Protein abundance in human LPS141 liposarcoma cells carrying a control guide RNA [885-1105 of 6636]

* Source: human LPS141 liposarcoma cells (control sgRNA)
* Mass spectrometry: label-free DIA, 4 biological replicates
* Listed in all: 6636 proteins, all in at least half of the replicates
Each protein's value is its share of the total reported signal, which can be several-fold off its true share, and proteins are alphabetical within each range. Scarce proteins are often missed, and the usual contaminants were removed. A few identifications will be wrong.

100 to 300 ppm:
{"gene_name": "ACAT2", "name": "Acetyl-CoA acetyltransferase, cytosolic"}
{"gene_name": "ACSL4/ACSL3", "name": "Long-chain-fatty-acid--CoA ligase 4"}
{"gene_name": "ACTL6A", "name": "Actin-like protein 6A"}
{"gene_name": "ADD1", "name": "Alpha-adducin"}
{"gene_name": "ADSS2", "name": "Adenylosuccinate synthetase isozyme 2"}
{"gene_name": "AIP", "name": "AH receptor-interacting protein"}
{"gene_name": "ANKRD28", "name": "Serine/threonine-protein phosphatase 6 regulatory ankyrin repeat subunit A"}
{"gene_name": "ANXA11", "name": "Annexin A11"}
{"gene_name": "ANXA7", "name": "Annexin A7"}
{"gene_name": "AP3B1", "name": "AP-3 complex subunit beta-1"}
{"gene_name": "APRT", "name": "Adenine phosphoribosyltransferase"}
{"gene_name": "ARF6", "name": "ADP-ribosylation factor 6"}
{"gene_name": "ARL1", "name": "ADP-ribosylation factor-like protein 1"}
{"gene_name": "ARL3", "name": "ADP-ribosylation factor-like protein 3"}
{"gene_name": "ARL8B", "name": "ADP-ribosylation factor-like protein 8B"}
{"gene_name": "ARPC5L", "name": "Actin-related protein 2/3 complex subunit 5-like protein"}
{"gene_name": "ATP5F1C", "name": "ATP synthase F(1) complex subunit gamma, mitochondrial"}
{"gene_name": "ATP5F1E/ATP5F1EP2", "name": "ATP synthase F(1) complex subunit epsilon, mitochondrial"}
{"gene_name": "ATP5ME", "name": "ATP synthase F(0) complex subunit e, mitochondrial"}
{"gene_name": "BID", "name": "BH3-interacting domain death agonist"}
{"gene_name": "CAD", "name": "Multifunctional protein CAD"}
{"gene_name": "CARS1", "name": "Cysteine--tRNA ligase, cytoplasmic"}
{"gene_name": "CBR1", "name": "Carbonyl reductase [NADPH] 1"}
{"gene_name": "CD63", "name": "CD63 antigen"}
{"gene_name": "CDC42EP4", "name": "Cdc42 effector protein 4"}
{"gene_name": "CHD1L", "name": "Chromodomain-helicase-DNA-binding protein 1-like"}
{"gene_name": "CHD4", "name": "Chromodomain-helicase-DNA-binding protein 4"}
{"gene_name": "CISD1", "name": "CDGSH iron-sulfur domain-containing protein 1"}
{"gene_name": "CLTB", "name": "Clathrin light chain B"}
{"gene_name": "CLU", "name": "Clusterin"}
{"gene_name": "CMPK1", "name": "UMP-CMP kinase"}
{"gene_name": "CNDP2", "name": "Cytosolic non-specific dipeptidase"}
{"gene_name": "COL6A1", "name": "Collagen alpha-1(VI) chain"}
{"gene_name": "COL6A3", "name": "Collagen alpha-3(VI) chain"}
{"gene_name": "COQ6", "name": "Ubiquinone biosynthesis monooxygenase COQ6, mitochondrial"}
{"gene_name": "COX5A", "name": "Cytochrome c oxidase subunit 5A, mitochondrial"}
{"gene_name": "CPNE3", "name": "Copine-3"}
{"gene_name": "CRTAP", "name": "Cartilage-associated protein"}
{"gene_name": "CSNK1A1", "name": "Casein kinase I isoform alpha"}
{"gene_name": "CTNNB1", "name": "Catenin beta-1"}
{"gene_name": "DBI", "name": "Acyl-CoA-binding protein"}
{"gene_name": "DCTN3", "name": "Dynactin subunit 3"}
{"gene_name": "DCXR", "name": "L-xylulose reductase"}
{"gene_name": "DDX3X", "name": "ATP-dependent RNA helicase DDX3X"}
{"gene_name": "DHX30", "name": "ATP-dependent RNA helicase DHX30"}
{"gene_name": "DNAJC11", "name": "DnaJ homolog subfamily C member 11"}
{"gene_name": "DNM1L", "name": "Dynamin-1-like protein"}
{"gene_name": "DR1", "name": "Protein Dr1"}
{"gene_name": "DTYMK", "name": "Thymidylate kinase"}
{"gene_name": "DYNLL1", "name": "Dynein light chain 1, cytoplasmic"}
{"gene_name": "ECHS1", "name": "Enoyl-CoA hydratase, mitochondrial"}
{"gene_name": "EDF1", "name": "Endothelial differentiation-related factor 1"}
{"gene_name": "EHD1", "name": "EH domain-containing protein 1"}
{"gene_name": "EHD2", "name": "EH domain-containing protein 2"}
{"gene_name": "EHD4", "name": "EH domain-containing protein 4"}
{"gene_name": "EIF1AY/EIF1AX", "name": "Eukaryotic translation initiation factor 1A, Y-chromosomal"}
{"gene_name": "EIF2AK2", "name": "Interferon-induced, double-stranded RNA-activated protein kinase"}
{"gene_name": "EIF2S2", "name": "Eukaryotic translation initiation factor 2 subunit 2"}
{"gene_name": "EIF3J", "name": "Eukaryotic translation initiation factor 3 subunit J"}
{"gene_name": "EIF3M", "name": "Eukaryotic translation initiation factor 3 subunit M"}
{"gene_name": "ELOC", "name": "Elongin-C"}
{"gene_name": "ENO3", "name": "Beta-enolase"}
{"gene_name": "ERP44", "name": "Endoplasmic reticulum resident protein 44"}
{"gene_name": "ETHE1", "name": "Persulfide dioxygenase ETHE1, mitochondrial"}
{"gene_name": "FAF2", "name": "FAS-associated factor 2"}
{"gene_name": "FAM98B", "name": "Protein FAM98B"}
{"gene_name": "FARSB", "name": "Phenylalanine--tRNA ligase beta subunit"}
{"gene_name": "FDXR", "name": "NADPH:adrenodoxin oxidoreductase, mitochondrial"}
{"gene_name": "FKBP10", "name": "Peptidyl-prolyl cis-trans isomerase FKBP10"}
{"gene_name": "FTSJ3", "name": "pre-rRNA 2'-O-ribose RNA methyltransferase FTSJ3"}
{"gene_name": "GAR1", "name": "H/ACA ribonucleoprotein complex subunit 1"}
{"gene_name": "GARS1", "name": "Glycine--tRNA ligase"}
{"gene_name": "GET3", "name": "ATPase GET3"}
{"gene_name": "GFUS", "name": "GDP-L-fucose synthase"}
{"gene_name": "GIPC1", "name": "PDZ domain-containing protein GIPC1"}
{"gene_name": "GMPPB", "name": "Mannose-1-phosphate guanylyltransferase catalytic subunit beta"}
{"gene_name": "GNL3", "name": "Guanine nucleotide-binding protein-like 3"}
{"gene_name": "GOPC", "name": "Golgi-associated PDZ and coiled-coil motif-containing protein"}
{"gene_name": "GPD2", "name": "Glycerol-3-phosphate dehydrogenase, mitochondrial"}
{"gene_name": "GSPT1", "name": "Eukaryotic peptide chain release factor GTP-binding subunit ERF3A"}
{"gene_name": "GSR", "name": "Glutathione reductase, mitochondrial"}
{"gene_name": "GSS", "name": "Glutathione synthetase"}
{"gene_name": "GYG1", "name": "Glycogenin-1"}
{"gene_name": "HARS1/HARS2", "name": "Histidine--tRNA ligase, cytoplasmic"}
{"gene_name": "HCFC1", "name": "Host cell factor 1"}
{"gene_name": "HLA-C", "name": "HLA class I histocompatibility antigen, C alpha chain"}
{"gene_name": "HMGN1", "name": "Non-histone chromosomal protein HMG-14"}
{"gene_name": "HPRT1", "name": "Hypoxanthine-guanine phosphoribosyltransferase"}
{"gene_name": "HSD17B4", "name": "Peroxisomal multifunctional enzyme type 2"}
{"gene_name": "HSPBP1", "name": "Hsp70-binding protein 1"}
{"gene_name": "HSPG2", "name": "Basement membrane-specific heparan sulfate proteoglycan core protein"}
{"gene_name": "IARS1", "name": "Isoleucine--tRNA ligase, cytoplasmic"}
{"gene_name": "ICAM1", "name": "Intercellular adhesion molecule 1"}
{"gene_name": "IFI16", "name": "Gamma-interferon-inducible protein 16"}
{"gene_name": "IFIT3", "name": "Interferon-induced protein with tetratricopeptide repeats 3"}
{"gene_name": "IPO7", "name": "Importin-7"}
{"gene_name": "IRF2BP2", "name": "Interferon regulatory factor 2-binding protein 2"}
{"gene_name": "JPT1", "name": "Jupiter microtubule associated homolog 1"}
{"gene_name": "KPNA2", "name": "Importin subunit alpha-1"}
{"gene_name": "LARP1", "name": "La-related protein 1"}
{"gene_name": "LIMS1", "name": "LIM and senescent cell antigen-like-containing domain protein 1"}
{"gene_name": "LMO7", "name": "LIM domain only protein 7"}
{"gene_name": "LPP", "name": "Lipoma-preferred partner"}
{"gene_name": "LSM4", "name": "U6 snRNA-associated Sm-like protein LSm4"}
{"gene_name": "LYPLA1", "name": "Acyl-protein thioesterase 1"}
{"gene_name": "M6PR", "name": "Cation-dependent mannose-6-phosphate receptor"}
{"gene_name": "MAGED2", "name": "Melanoma-associated antigen D2"}
{"gene_name": "MAPK1", "name": "Mitogen-activated protein kinase 1"}
{"gene_name": "MBOAT7", "name": "Membrane-bound acylglycerophosphatidylinositol O-acyltransferase MBOAT7"}
{"gene_name": "MCM4", "name": "DNA replication licensing factor MCM4"}
{"gene_name": "MMP14", "name": "Matrix metalloproteinase-14"}
{"gene_name": "MPST", "name": "3-mercaptopyruvate sulfurtransferase"}
{"gene_name": "MSH2", "name": "DNA mismatch repair protein Msh2"}
{"gene_name": "MSH6", "name": "DNA mismatch repair protein Msh6"}
{"gene_name": "MTDH", "name": "Protein LYRIC"}
{"gene_name": "MYG1", "name": "MYG1 exonuclease"}
{"gene_name": "MYH10", "name": "Myosin-10"}
{"gene_name": "NAPA", "name": "Alpha-soluble NSF attachment protein"}
{"gene_name": "NDUFA4", "name": "Cytochrome c oxidase subunit NDUFA4"}
{"gene_name": "NECTIN2", "name": "Nectin-2"}
{"gene_name": "NEDD8", "name": "Ubiquitin-like protein NEDD8"}
{"gene_name": "NSUN2", "name": "RNA cytosine C(5)-methyltransferase NSUN2"}
{"gene_name": "NUP155", "name": "Nuclear pore complex protein Nup155"}
{"gene_name": "OTUB1", "name": "Ubiquitin thioesterase OTUB1"}
{"gene_name": "PAFAH1B1", "name": "Platelet-activating factor acetylhydrolase IB subunit beta"}
{"gene_name": "PAIP1", "name": "Polyadenylate-binding protein-interacting protein 1"}
{"gene_name": "PBK", "name": "Lymphokine-activated killer T-cell-originated protein kinase"}
{"gene_name": "PCMT1", "name": "Protein-L-isoaspartate(D-aspartate) O-methyltransferase"}
{"gene_name": "PCNP", "name": "PEST proteolytic signal-containing nuclear protein"}
{"gene_name": "PDCD10", "name": "Programmed cell death protein 10"}
{"gene_name": "PDHA1", "name": "Pyruvate dehydrogenase E1 component subunit alpha, somatic form, mitochondrial"}
{"gene_name": "PFKL", "name": "ATP-dependent 6-phosphofructokinase, liver type"}
{"gene_name": "PGM1", "name": "Phosphoglucomutase-1"}
{"gene_name": "PODXL", "name": "Podocalyxin"}
{"gene_name": "POGLUT2", "name": "Protein O-glucosyltransferase 2"}
{"gene_name": "POLR2G", "name": "DNA-directed RNA polymerase II subunit RPB7"}
{"gene_name": "PPIL1", "name": "Peptidyl-prolyl cis-trans isomerase-like 1"}
{"gene_name": "PPL", "name": "Periplakin"}
{"gene_name": "PPP2R2A/PPP2R2C", "name": "Serine/threonine-protein phosphatase 2A 55 kDa regulatory subunit B alpha isoform"}
{"gene_name": "PPP3CA", "name": "Protein phosphatase 3 catalytic subunit alpha"}
{"gene_name": "PRKACA", "name": "cAMP-dependent protein kinase catalytic subunit alpha"}
{"gene_name": "PRPF8", "name": "Pre-mRNA-processing-splicing factor 8"}
{"gene_name": "PSMB3", "name": "Proteasome subunit beta type-3"}
{"gene_name": "PSMC6", "name": "26S proteasome regulatory subunit 10B"}
{"gene_name": "PSMD4", "name": "26S proteasome non-ATPase regulatory subunit 4"}
{"gene_name": "PSME2", "name": "Proteasome activator complex subunit 2"}
{"gene_name": "PSME3", "name": "Proteasome activator complex subunit 3"}
{"gene_name": "PTGES", "name": "Prostaglandin E synthase"}
{"gene_name": "PTGFRN", "name": "Prostaglandin F2 receptor negative regulator"}
{"gene_name": "PTPA", "name": "Serine/threonine-protein phosphatase 2A activator"}
{"gene_name": "QKI", "name": "KH domain-containing RNA-binding protein QKI"}
{"gene_name": "RAB21", "name": "Ras-related protein Rab-21"}
{"gene_name": "RBM14", "name": "RNA-binding protein 14"}
{"gene_name": "RBX1", "name": "E3 ubiquitin-protein ligase RBX1"}
{"gene_name": "RPA1", "name": "Replication protein A 70 kDa DNA-binding subunit"}
{"gene_name": "RPA2", "name": "Replication protein A 32 kDa subunit"}
{"gene_name": "RRM2", "name": "Ribonucleoside-diphosphate reductase subunit M2"}
{"gene_name": "S100A10", "name": "Protein S100-A10"}
{"gene_name": "SAE1", "name": "SUMO-activating enzyme subunit 1"}
{"gene_name": "SAFB", "name": "Scaffold attachment factor B1"}
{"gene_name": "SCRN1", "name": "Secernin-1"}
{"gene_name": "SDCBP", "name": "Syntenin-1"}
{"gene_name": "SEC24C", "name": "Protein transport protein Sec24C"}
{"gene_name": "SERF2", "name": "Small EDRK-rich factor 2"}
{"gene_name": "SF3A1", "name": "Splicing factor 3A subunit 1"}
{"gene_name": "SF3B1", "name": "Splicing factor 3B subunit 1"}
{"gene_name": "SH3GL1", "name": "Endophilin-A2"}
{"gene_name": "SLC25A11", "name": "Mitochondrial 2-oxoglutarate/malate carrier protein"}
{"gene_name": "SMAP", "name": "Small acidic protein"}
{"gene_name": "SMARCA5", "name": "SWI/SNF-related matrix-associated actin-dependent regulator of chromatin subfamily A member 5"}
{"gene_name": "SMC1A", "name": "Structural maintenance of chromosomes protein 1A"}
{"gene_name": "SMC4", "name": "Structural maintenance of chromosomes protein 4"}
{"gene_name": "SNRNP200", "name": "U5 small nuclear ribonucleoprotein 200 kDa helicase"}
{"gene_name": "SNRNP40", "name": "U5 small nuclear ribonucleoprotein 40 kDa protein"}
{"gene_name": "SNRPA", "name": "U1 small nuclear ribonucleoprotein A"}
{"gene_name": "SNRPB2", "name": "U2 small nuclear ribonucleoprotein B''"}
{"gene_name": "SPCS2", "name": "Signal peptidase complex subunit 2"}
{"gene_name": "SPCS3", "name": "Signal peptidase complex subunit 3"}
{"gene_name": "SRI", "name": "Sorcin"}
{"gene_name": "SRPRB", "name": "Signal recognition particle receptor subunit beta"}
{"gene_name": "SRRM1", "name": "Serine/arginine repetitive matrix protein 1"}
{"gene_name": "SRSF6", "name": "Serine/arginine-rich splicing factor 6"}
{"gene_name": "SRSF7", "name": "Serine/arginine-rich splicing factor 7"}
{"gene_name": "SRSF9", "name": "Serine/arginine-rich splicing factor 9"}
{"gene_name": "SSBP1", "name": "Single-stranded DNA-binding protein, mitochondrial"}
{"gene_name": "STAT1", "name": "Signal transducer and activator of transcription 1-alpha/beta"}
{"gene_name": "STOML2", "name": "Stomatin-like protein 2, mitochondrial"}
{"gene_name": "STRAP", "name": "Serine-threonine kinase receptor-associated protein"}
{"gene_name": "STT3B", "name": "Dolichyl-diphosphooligosaccharide--protein glycosyltransferase subunit STT3B"}
{"gene_name": "SUN2", "name": "SUN domain-containing protein 2"}
{"gene_name": "TAGLN", "name": "Transgelin"}
{"gene_name": "TBCB", "name": "Tubulin-folding cofactor B"}
{"gene_name": "TCOF1", "name": "Treacle protein"}
{"gene_name": "TGM2", "name": "Protein-glutamine gamma-glutamyltransferase 2"}
{"gene_name": "TJP1", "name": "Tight junction protein 1"}
{"gene_name": "TMED9", "name": "Transmembrane emp24 domain-containing protein 9"}
{"gene_name": "TMEM43", "name": "Transmembrane protein 43"}
{"gene_name": "TMEM97", "name": "Sigma intracellular receptor 2"}
{"gene_name": "TMOD3", "name": "Tropomodulin-3"}
{"gene_name": "TMPO", "name": "Lamina-associated polypeptide 2, isoform alpha"}
{"gene_name": "TMSB10", "name": "Thymosin beta-10"}
{"gene_name": "TMX3", "name": "Protein disulfide-isomerase TMX3"}
{"gene_name": "TOP2A/TOP2B", "name": "DNA topoisomerase 2-alpha"}
{"gene_name": "TOR1AIP1", "name": "Torsin-1A-interacting protein 1"}
{"gene_name": "TRAPPC3", "name": "Trafficking protein particle complex subunit 3"}
{"gene_name": "TRIM33", "name": "E3 ubiquitin-protein ligase TRIM33"}
{"gene_name": "TSN", "name": "Translin"}
{"gene_name": "TSPO", "name": "Translocator protein"}
{"gene_name": "TTC1", "name": "Tetratricopeptide repeat protein 1"}
{"gene_name": "TXLNA", "name": "Alpha-taxilin"}
{"gene_name": "UCHL3", "name": "Ubiquitin carboxyl-terminal hydrolase isozyme L3"}
{"gene_name": "UROD", "name": "Uroporphyrinogen decarboxylase"}
{"gene_name": "USP14", "name": "Ubiquitin carboxyl-terminal hydrolase 14"}
{"gene_name": "UVRAG", "name": "UV radiation resistance-associated gene protein"}
{"gene_name": "VBP1", "name": "Prefoldin subunit 3"}
{"gene_name": "VPS26A", "name": "Vacuolar protein sorting-associated protein 26A"}
{"gene_name": "VPS35", "name": "Vacuolar protein sorting-associated protein 35"}
{"gene_name": "VRK1", "name": "Serine/threonine-protein kinase VRK1"}
{"gene_name": "WDR26", "name": "WD repeat-containing protein 26"}
{"gene_name": "WDR44", "name": "WD repeat-containing protein 44"}
{"gene_name": "ZYX", "name": "Zyxin"}